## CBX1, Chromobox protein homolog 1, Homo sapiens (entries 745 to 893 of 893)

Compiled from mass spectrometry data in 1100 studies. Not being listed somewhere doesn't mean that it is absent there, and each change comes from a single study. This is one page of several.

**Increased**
early-stage non-small cell lung cancer tumours; large cell neuroendocrine carcinoma vs adenocarcinoma: 1.6x (n=10)
human MCF-7 breast cancer cells FACS-sorted from 3D spheroids; co-culture with neural progenitor cells vs spheroids alone: 1.4x (n=4)
human MCF7 breast cancer cells; STARD7 shRNA knockdown vs control shRNA: 1.5x (n=3)
neural progenitor cells differentiated from human induced pluripotent stem cells vs human induced pluripotent stem cells; neural progenitor cells vs pluripotent stem cells: 1.7x (n=6)
human PaTu-8988T pancreatic cancer cells; 5 uM brequinar (24 h) vs DMSO: 1.4x (n=3)
human PC3 prostate cancer cells vs human RWPE-1 benign prostate epithelial cells; PC3 prostate cancer cells vs benign RWPE-1 cells, both in MEM: 1.9x (n=3)
human SH-SY5Y neuroblastoma cells; differentiated vs undifferentiated, wild type: 1.6x (n=3)
formalin-fixed paraffin-embedded soft tissue sarcoma tumours from patients; synovial sarcoma vs undifferentiated pleomorphic sarcoma: 1.6x (n=8)
human pluripotent stem cells differentiating into cerebral organoids; 4 days vs 0 min of differentiation: 1.5x (n=4)
human pluripotent stem cells differentiating into cerebral organoids; 8 days vs 0 min of differentiation: 1.5x (n=4)
patient-derived SU-DIPGXIII diffuse midline glioma cells; FB23-2 (8 µM, 24 h) vs DMSO: 1.8x (n=3)
human SW620 colorectal cancer cells; oxaliplatin vs untreated, both with OGT knockdown: 2.2x (n=3)
post-mortem middle temporal lobe grey matter from human donors; early-onset Alzheimer's disease vs age-matched cognitively unimpaired younger controls: 1.7x (n=11)
formalin-fixed paraffin-embedded testis biopsies from men with azoospermia; hypospermatogenesis vs obstructive azoospermia with normal spermatogenesis: 2.3x (n=9)
formalin-fixed paraffin-embedded testis biopsies from men with azoospermia; Sertoli cell only syndrome vs obstructive azoospermia with normal spermatogenesis: 4x (n=9)
uterine fibroid tissue from women undergoing surgery vs uterine myometrium tissue from women undergoing surgery for uterine fibroids; fibroid vs myometrium: 1.4x (n=39)

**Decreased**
human 1BR3-hTERT immortalized fibroblasts; 6 Gy irradiation (48 h) vs untreated, in PBRM1 knockout cells: 1.5x (n=2)
human ASC/TERT1 adipose-derived mesenchymal stem cells carrying an empty vector; osteogenic induction for 14 days vs growth medium (day 0), mock control cells: 1.6x (n=3)
primary B cells isolated from human peripheral blood and cultured; EBV infection (2 days) vs uninfected: 1.6x (n=3)
primary B cells isolated from human peripheral blood and cultured; EBV infection (4 days) vs uninfected: 2.8x (n=3)
primary B cells isolated from human peripheral blood and cultured; EBV infection (7 days) vs uninfected: 2.8x (n=3)
primary B cells isolated from human peripheral blood and cultured; EBV infection (14 days) vs uninfected: 3x (n=3)
primary B cells isolated from human peripheral blood and cultured; EBV infection (28 days) vs uninfected: 2.8x (n=3)
primary chronic lymphocytic leukemia B cells from peripheral blood of patients, cultured ex vivo; 96 h after BCR stimulation vs before stimulation: 1.7x (n=6)
differentiated epithelial cells of human colon organoids grown in vitro vs stem cells of human colon organoids grown in vitro; differentiated cells vs stem cells: 1.5x (n=3)
primary human coronary artery endothelial cells cultured for 7 days; 1% O2 vs 20% O2 for 7 days: 1.5x (n=5)
10-week cortical organoids differentiated from human induced pluripotent stem cells vs human induced pluripotent stem cells (UCLiOO017-A-1 line); cortical organoids (BrainPhys medium) vs undifferentiated iPSCs: 2.7x (n=3)
secreted proteins in conditioned medium of cultured human cells; STM METTL3 inhibitor vs DMSO: 1.8x (n=4)
adipocytes differentiated in culture from stromal vascular fraction cells of human subcutaneous adipose tissue; rosiglitazone vs solvent control: 1.6x (n=7)
microdissected parenchymal regions of pancreas from pancreatic ductal adenocarcinoma patients; neoplastic parenchyma vs histologically healthy acinar parenchyma: 3.3x (n=9)
human HEK293T cells; MG132 vs DMSO in cysteine-free medium: 1.9x (n=4)
human induced pluripotent stem cells undergoing hepatogenic differentiation; day 12 of hepatogenic differentiation vs day 0 undifferentiated: 1.7x (n=4)
human induced pluripotent stem cells undergoing hepatogenic differentiation; day 12 of HC3X differentiation vs day 0 undifferentiated: 2.5x (n=4)
human induced pluripotent stem cells undergoing hepatogenic differentiation; day 20 of HC3X differentiation vs day 0 undifferentiated: 3.2x (n=4)
human HT-1080 fibrosarcoma cells; miR-940 overexpression vs control pre-miR transfection: 2.6x (n=4)
human HT-1080 fibrosarcoma cells; RSL3 vs vehicle (DMSO): 1.6x (n=3)
human hTERT RPE-1 retinal pigment epithelial cells; ionizing radiation-induced senescence vs proliferating cells: 2.2x (n=4)
NP-40-soluble fraction of human IMR90 lung fibroblasts; replicative senescent vs proliferative: 1.6x (n=4)
total lysate of human IMR90 lung fibroblasts; replicative senescent vs proliferative: 1.5x (n=4)
human hiPSC-derived Ngn2-induced neurons vs human hiPSCs; Ngn2-induced neurons (18 days) vs hiPSCs: 4.2x (n=2)
human iPSC-derived NGN2-induced glial-free excitatory neurons (igNeurons) differentiated from iPSCs; day 40 neurons vs undifferentiated iPSCs: 1.7x (n=3)
human iPSC-derived cardiomyocytes; day 60 vs day 5 of maturation, cTnC D65A mutant: 3.8x (n=3)
human KOLF2.1J iPSCs differentiated into neurons in culture; day 7 of neuronal differentiation vs undifferentiated iPSCs: 1.8x (n=5)
human KOLF2.1J iPSCs differentiated into neurons in culture; day 10 of neuronal differentiation vs undifferentiated iPSCs: 2.4x (n=5)
human KOLF2.1J iPSCs differentiated into neurons in culture; day 14 of neuronal differentiation vs undifferentiated iPSCs: 3x (n=5)
human KOLF2.1J iPSCs differentiated into neurons in culture; day 21 of neuronal differentiation vs undifferentiated iPSCs: 3.5x (n=5)
human KOLF2.1J iPSCs differentiated into neurons in culture; day 28 of neuronal differentiation vs undifferentiated iPSCs: 2.1x (n=5)
human Ff-I01 iPSCs differentiated into hepatocyte-like cells in 2D culture; day 13 of differentiation vs day 0 iPSCs: 1.5x (n=3)
human Ff-I01 iPSCs differentiated into hepatocyte-like cells in 2D culture; day 17 of differentiation vs day 0 iPSCs: 4x (n=2)
human Ff-I01 iPSCs differentiated into hepatocyte-like cells in 2D culture; day 21 of differentiation vs day 0 iPSCs: 5.6x (n=3)
human K029A melanoma cells; chronic BRAF-inhibitor resistant vs parental, both DMSO-treated: 1.4x (n=3)
human K562 chronic myeloid leukemia cells and their imatinib-resistant derivative ImR; imatinib-resistant ImR vs parental K562, both drug-free: 1.9x (n=4)
fresh-frozen tumour tissue from patients with liver or bile duct cancers; hepatocellular carcinoma vs intrahepatic cholangiocarcinoma on normal liver: 21x (n=6)
monocyte-derived myeloid cells from healthy human blood donors vs monocytes from healthy human blood donors; M1 macrophages vs monocytes: 2.6x (n=3)
monocyte-derived myeloid cells from healthy human blood donors vs monocytes from healthy human blood donors; M2 macrophages vs monocytes: 3.3x (n=3)
human MCF-7 breast cancer cells; FGF2 (24 h) vs control: 1.6x (n=3)
human MCF-7 breast cancer cells; FGF4 (24 h) vs control: 1.8x (n=3)
human MCF-7 breast cancer cells; 3T3-L1A-derived extracellular vesicles (2 µg/ml, 48 h) vs untreated: 2.3x (n=9)
human MDA-MB-231 breast cancer cells; palbociclib (7 days) vs DMSO, in serum-containing medium: 1.8x (n=2)
human MDA-MB-231 breast cancer cells; palbociclib (7 days) vs DMSO, serum-free medium for the last 24 h: 2x (n=3)
WHO grade I meningioma tumour tissue from patients; formalin-fixed paraffin-embedded vs fresh frozen preservation: 2x (n=8)
human NCI-H929 multiple myeloma cells; KANSL2 overexpression vs empty-vector control: 1.4x (n=4)
iPSC-derived neural stem cells from human donors; 3D neurosphere culture vs 2D monolayer culture: 1.4x (n=5)
pancreatic cells differentiated in vitro from human embryonic stem cell line HUES8; day 59 duct-like organoids vs day 13 pancreatic progenitors: 1.8x (n=3)
laser-microdissected cells from formalin-fixed prostate tissue of a patient with signet ring cell carcinoma; signet ring carcinoma cells vs non-cancerous epithelial cells: 1.9x (n=3)
primary proximal tubular epithelial cells cultured from human kidney; hypoxia (1% O2, 24 h) vs normoxia (20% O2, 24 h): 1.4x (n=3)
human ReNcell neural stem cells differentiated into neurons; day 18 vs day 0 of neuronal induction, 3D culture: 1.9x (n=2)
human RPE1 cells arrested in G1 with palbociclib; palbociclib alone (enlarged) vs palbociclib plus Torin1 for 6 days: 1.3x (n=3)
human RPE1 cells arrested in G1 with palbociclib; enlarged cells vs contact-inhibited cells, both in palbociclib for 6 days: 1.4x (n=3)
human SH-SY5Y neuroblastoma cells; heterozygous USP7 knockout vs wild type, undifferentiated: 1.5x (n=3)
human SH-SY5Y neuroblastoma cells; heterozygous USP7 knockout vs wild type, differentiated: 1.8x (n=3)
full-thickness skin biopsies from leg wounds of healthy older adults; 2 days after wounding vs 1 day after wounding: 1.5x (n=14)
full-thickness skin biopsies from leg wounds of healthy older adults; 7 days after wounding vs 1 day after wounding: 1.8x (n=14)
human SKOV3-IP1 ovarian cancer cells; 500 nM decitabine vs untreated: 1.8x (n=3)
human U2OS osteosarcoma cells; Nutlin-3a (24 h) vs DMSO, in RFX7 knock-out cells: 1.5x (n=10)
human UM-Chor1 chordoma cells expressing Cas9; TBXT-inhibiting DARPin D4 vs control DARPin E3_5, both with non-targeting sgRNA: 1.6x (n=3)
human UM-Chor1 chordoma cells expressing Cas9; TBXT-inhibiting DARPin D4 vs control DARPin E3_5, both with IGFBP3 knockout: 1.7x (n=3)
human WPMY-1 prostate stromal cells; miR-141 overexpression vs scrambled control: 1.5x (n=3)

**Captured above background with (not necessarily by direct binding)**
RIME pull-downs from human 42D enzalutamide-resistant prostate cancer cells; ARNTL pull-down vs IgG, enzalutamide-resistant 42D cells: 3.1x (n=4)
anti-HA pull-downs from human A549 cells expressing HA-tagged viral proteins; HA-SARS-CoV-2 NSP6 pull-down vs control pull-down: 2.6x (n=4)
anti-FLAG pull-downs from human AC16 cardiomyocytes; FLAG-PLIN5 pull-down vs FLAG-β-Gal pull-down: 3.8x (n=3)
anti-FLAG pull-downs from human AC16 cardiomyocytes; FLAG-PLIN5(Δ461-463) pull-down vs FLAG-β-Gal pull-down: 5.9x (n=3)
human cerebrospinal fluid peptides in the flow-through of mixed-mode anion exchange glycopeptide enrichment; nanoparticle set B enrichment vs no nanoparticles: quantified only in Nanoparticle B (n=2)
GFP pull-downs from chromatin-enriched fractions of human cells; GFP-ELOF1 pull-down vs GFP alone, after UV: quantified only in ELOF1 UV (n=4)
GFP pull-downs from chromatin-enriched fractions of human cells; mutant GFP-ELOF1 pull-down vs GFP alone, after UV: quantified only in ELOF1 mutant UV (n=4)
EdU-labelled chromatin pull-downs from human cultured cells; 50 µM EdU vs no EdU: quantified only in 50 µM EdU (n=3)
anti-FLAG pull-downs from human DU145 cells; SpCas9-Flag pull-down vs negative control pull-down: 5.9x (n=3)
BioID proximity-labeling pull-downs from human Flp-In T-REx 293 cells; BirA-ADAR1 p110 EAA mutant vs BirA-GFP, untreated: quantified only in p110 EAA untreated (n=3)
BioID proximity-labeling pull-downs from human Flp-In T-REx 293 cells; BirA-ADAR1 p110 EAA mutant vs BirA-GFP, both interferon alpha 2a treated: quantified only in p110 EAA IFN (n=3)
BioID proximity-labeling pull-downs from human Flp-In T-REx 293 cells; BirA-ADAR1 p110 EAA mutant vs BirA-GFP, both poly(I:C) treated: quantified only in p110 EAA poly(I:C) (n=3)
streptavidin pull-downs of biotinylated nuclear proteins from human HCT116 cells; RBM42-APEX2 pull-down vs parental control without APEX2, untreated: quantified only in RBM42-APEX2 untreated (n=3)
streptavidin pull-downs of biotinylated nuclear proteins from human HCT116 cells; RBM42-APEX2 pull-down vs parental control without APEX2, both etoposide-treated: quantified only in RBM42-APEX2 etoposide (n=3)
anti-GFP pull-downs from human HCT116 cells; UTP4-GFP pull-down vs control: 5.2x (n=3)
anti-GFP pull-downs from human HCT116 cells; PES1-GFP pull-down vs untagged control: 7.1x (n=5)
streptavidin pull-downs from human HEK293 cells; tLT330-BirA*Flag pull-down vs BirA*Flag alone: 7.5x (n=3)
pull-downs from the nuclear fraction of DSP-crosslinked human HEK293-F cells; anti-CCT3 IP vs mock IgG IP, nuclear fraction: quantified only in nucleus CCT3 (n=4)
anti-FLAG pull-downs from human HEK293T cells transiently transfected with 3xFLAG constructs; 3xFLAG-DIDO1 pull-down vs empty vector: quantified only in DIDO1 (n=3)
anti-FLAG pull-downs from human HEK293T cells transiently transfected with 3xFLAG constructs; 3xFLAG-DIDO3 pull-down vs empty vector: quantified only in DIDO3 (n=3)
native mononucleosome chromatin immunoprecipitates from human HEK293T cells; VPS72 antibody IP vs GFP antibody IP: 5x (n=2)
immunoprecipitates from human induced pluripotent stem cells; anti-FUS IP vs anti-Flag control IP, wild-type, RNase-treated lysate: quantified only in WT RNase FUS IP (n=3)
streptavidin pull-downs after antibody-targeted ProtA-Turbo biotinylation in human MCF7 cells; H3K9me3-targeted ProtA-Turbo vs IgG-targeted control: quantified only in H3K9me3 targeted (n=3)
anti-Flag BAR pull-downs from human MCF7-Tet-Off cells with inducible ERα-Flag; ERα-Flag BAR without doxycycline vs with doxycycline (ERα-Flag silenced): 5.6x (n=3)
BAR pull-downs from human MCF7 cells; ERα BAR vs no-primary-antibody control: quantified only in ERα BAR (n=3)
RIME pull-downs from human MCF-7 cells; ERα pull-down vs IgG, both dTRIM24-treated: quantified only in ER dTRIM24 (n=4)
human NCI-H69 small cell lung cancer cells; EZH2 ProtA-TurboID vs IgG control, after DMSO: 2.3x (n=3)
anti-CHD1 RIME pull-downs of cross-linked chromatin from human prostate cancer cells vs anti-IgG RIME pull-downs of cross-linked chromatin from human prostate cancer cells; CHD1 pull-down vs IgG control: quantified only in CHD1 IP (n=2)
anti-GFP pull-downs from human U2OS (FRT) XPC-knockout cells expressing GFP-tagged proteins; XPC-GFP pull-down vs GFP-NLS pull-down, both UV-C irradiated: 12x (n=4)
anti-GFP pull-downs from human U2OS (FRT) cells expressing GFP-tagged proteins; PARP1-GFP pull-down vs GFP alone, both UV-C irradiated: quantified only in PARP1, UV (n=4)
anti-GFP pull-downs from human U2OS (FRT) cells expressing GFP-tagged proteins; GFP-PARP2 pull-down vs GFP alone, both UV-C irradiated: quantified only in PARP2, UV (n=4)
immunoprecipitates from human U2OS cells; anti-SUMO2/3 IP vs control IgG IP, in wild-type cells: quantified only in WT SUMO2/3 IP (n=3)
immunoprecipitates from human U2OS cells; anti-SUMO2/3 IP vs control IgG IP, in SENP3 knockout cells: quantified only in KO SUMO2/3 IP (n=3)
streptavidin pull-downs from human U2OS Flp-In T-REx cells expressing TurboID fusions, induced with tetracycline for 24 h; TurboID-TAp53γ pull-down vs TurboID alone: 2.4x (n=3)
streptavidin pull-downs from human U2OS Flp-In T-REx cells expressing TurboID fusions, induced with tetracycline for 24 h; TurboID-Δ133p53β pull-down vs TurboID alone: 2.8x (n=3)

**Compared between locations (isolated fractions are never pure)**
Homo sapiens; embryonal carcinoma cells vs foreskin fibroblasts: 3.2x higher (n=3)
guanidine-HCl extracts of thoracic aortic aneurysm tissue from patients; anion exchange early peak vs protein extract: 16x higher (n=3)
guanidine-HCl extracts of thoracic aortic aneurysm tissue from patients; anion exchange late peak vs early peak: 40x lower (n=3)
Homo sapiens culture medium; CAF secretome vs colorectal cancer cell secretome: 1.5x lower (n=9)
Homo sapiens CD4+ T cells; nucleus vs cytosol, resting cells: 2.8x higher (n=3)
Homo sapiens; CD8+ T cells vs B cells: 1.8x lower (n=4)
Homo sapiens cultured cells; nucleus vs cytoplasm in mock-infected cells: 27x higher (n=4)
Homo sapiens; embryonic stem cells vs foreskin fibroblasts: 4.3x higher (n=3)
Homo sapiens; fibroblasts vs iPSCs: 1.4x lower (n=3)
Homo sapiens; foreskin fibroblasts vs H9 embryonic stem cells: 1.8x lower (n=3)
Homo sapiens; foreskin fibroblasts vs HS980 embryonic stem cells: 1.7x lower (n=3)
Homo sapiens foreskin fibroblasts; nuclear vs cytoplasmic fraction, mock-infected: 2.7x higher (n=3)
Homo sapiens; HCT116 vs HCT15 cells, both with BSA vehicle: 2.3x higher (n=6)
Homo sapiens HEK293F cells; nuclear fraction vs cytoplasmic fraction: 25x higher (n=4)
Homo sapiens; HUVECs vs iPSCs: 2.2x lower (n=3)
Homo sapiens iPSC-derived cortical neurons; neurites vs somata, wild-type ZNF804A: 1.7x lower (n=5)
Homo sapiens; KURAMOCHI vs NIHOVCAR3 cells: 1.5x lower (n=6)
sorted cells of the IDH1-mutant astrocytoma-derived line LGG275 after growth factor withdrawal; CD44-negative GLAST-negative oligodendrocyte-like cells vs CD44-positive GLAST-positive astrocyte-like cells: 1.8x higher (n=3)
Homo sapiens; MCF-7 vs HEK293 cells: 1.7x higher (n=3)
human neural stem cells; nucleus vs whole cell input: 5x higher (n=4)
human neural stem cells; nucleus vs cytosol: 12x higher (n=4)
Homo sapiens; islets vs exocrine tissue, non-pregnant: 1.6x higher (n=6)
human SW480 colorectal cancer cells; small extracellular vesicles vs cell lysate: quantified only in SW480 lysate (n=3)
human SW480 colorectal cancer cells; small membrane-bound remnants vs cell lysate: quantified only in SW480 lysate (n=3)
human SW620 colorectal cancer cells; small membrane-bound remnants vs cell lysate: quantified only in SW620 lysate (n=3)

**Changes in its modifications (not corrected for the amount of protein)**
K79 acetylation (P83916): human HAP1 cells; HDAC3 knockout with catalytically inactive HDAC3 vs wild type: 1.5x higher (n=3)
K9 acetylation (P83916): human HAP1 cells; HDAC3 knockout with catalytically inactive HDAC3 vs wild type: 1.7x higher (n=3)
S172 phosphorylation (P83916): human MIA PaCa-2 pancreatic cancer cells; MRTX1257 (24 h) vs DMSO: 3.7x higher (n=4)
S89 phosphorylation (P83916): human coronary artery endothelial cells in culture; VEGFA (5 min) vs untreated: 2.8x lower (n=4)
S89 phosphorylation (P83916): human D425 medulloblastoma cells; bFGF (50 ng/ml, 5 min) vs PBS, both with DMSO pretreatment: 1.4x higher (n=3)
S89 phosphorylation (P83916): human D425 medulloblastoma cells; bFGF (50 ng/ml, 5 min) vs PBS, both with C7 pretreatment: 1.4x higher (n=2)
S89 phosphorylation (P83916): human D425 medulloblastoma cells; bFGF (50 ng/ml, 5 min) vs PBS, both with Prostetin pretreatment: 1.4x higher (n=3)
S89 phosphorylation (P83916): human Jurkat T cells; activation for 6 h vs unstimulated: 2.3x lower (n=3)
S89 phosphorylation (P83916): human pluripotent stem cells differentiating into cerebral organoids; 4 days vs 0 min of differentiation: 2x higher (n=4)
S89 phosphorylation (P83916): human pluripotent stem cells differentiating into cerebral organoids; 8 days vs 0 min of differentiation: 1.6x higher (n=4)
S91 phosphorylation (P83916): human Jurkat T cells; activation for 6 h vs unstimulated: 2.1x lower (n=3)